Title: Arabidopsis thaliana gin2-1 leaves under high light with heat versus normal conditions at 12:00

The gin2-1 mutant, which lacks the glucose-sensing and glucose-phosphorylating activity of hexokinase 1 and is known to be sensitive to high irradiance, was exposed to high light combined with heat, and rosette leaves were harvested at 12:00 together with plants under normal conditions. Leaves were separated by non-aqueous density fractionation and protein amounts were summed over each gradient to estimate whole-leaf levels.

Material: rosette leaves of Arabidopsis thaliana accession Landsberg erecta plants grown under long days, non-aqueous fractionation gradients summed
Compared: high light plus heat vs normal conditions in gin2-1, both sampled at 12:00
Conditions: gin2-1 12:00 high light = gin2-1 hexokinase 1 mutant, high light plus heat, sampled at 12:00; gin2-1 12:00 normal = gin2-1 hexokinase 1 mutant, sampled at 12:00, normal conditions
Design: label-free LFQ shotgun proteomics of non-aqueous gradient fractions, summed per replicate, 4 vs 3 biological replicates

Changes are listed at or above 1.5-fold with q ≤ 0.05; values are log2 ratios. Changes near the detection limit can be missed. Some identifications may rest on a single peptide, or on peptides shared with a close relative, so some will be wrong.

Of 2495 proteins compared, 1 was higher and none lower in “gin2-1 12:00 high light” than in “gin2-1 12:00 normal”.

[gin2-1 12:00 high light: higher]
HSP70-4 (Heat shock 70 kDa protein 4): +7.4, 4/4 agree.

The cytosolic chaperone HSP70-4, which is barely detected under normal conditions, is strongly induced, a typical heat stress marker. Other heat-inducible proteins, such as small heat shock proteins, also rise in these samples but did not pass the strict test individually.